**CXADR Ig-like cell adhesion molecule (CXADR) in Canis lupus**

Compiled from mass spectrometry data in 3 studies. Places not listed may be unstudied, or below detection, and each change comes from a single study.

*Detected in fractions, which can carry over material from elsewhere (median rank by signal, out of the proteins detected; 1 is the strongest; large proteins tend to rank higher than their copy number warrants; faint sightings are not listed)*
* dog uterine stromal cells, extracellular vesicles | no. 400 of 2200 (1 study)

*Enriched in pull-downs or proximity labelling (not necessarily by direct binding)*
* streptavidin pull-downs of biotinylated proteins from MDCK T23 cells | BirA*-Afadin fusions vs BirA* alone | quantified only in Afadin BioID (n=2)
* streptavidin pull-downs of APEX2 proximity-labelled proteins from MDCK-II cells | Pals1-APEX2-EGFP with H2O2 (0 min) vs no-peroxide control | 24x (n=3)
* streptavidin pull-downs of APEX2 proximity-labelled proteins from MDCK-II cells | Pals1-APEX2-EGFP (0 min) vs NES-APEX2 control | 2.4x (n=4)